Title: Homo sapiens PCDHA6, Protocadherin alpha-6

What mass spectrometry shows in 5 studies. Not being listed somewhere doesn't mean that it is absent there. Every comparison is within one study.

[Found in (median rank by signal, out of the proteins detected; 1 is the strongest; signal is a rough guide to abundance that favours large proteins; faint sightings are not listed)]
• induced neurons  #5000 of 8000 (2 studies, 3200 to 6900)
• MCF-7 cells  #5400 of 7800 (1 study)

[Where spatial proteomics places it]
• mitochondrion (UniProt gives cell membrane and secreted)  iNeurons

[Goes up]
• day 15 vs day 9 of differentiation [human iPSC-derived NGN2-induced glial-free excitatory neurons (igNeurons) differentiated from iPSCs]: 4.6-fold (n=3)
• day 40 neurons vs undifferentiated iPSCs [human iPSC-derived NGN2-induced glial-free excitatory neurons (igNeurons) differentiated from iPSCs]: quantified only in Day 40 (n=3)

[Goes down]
• ATG12 knockout vs wild type [human H9 embryonic stem cell-derived induced neurons at day 20 of differentiation]: 1.4-fold (n=4)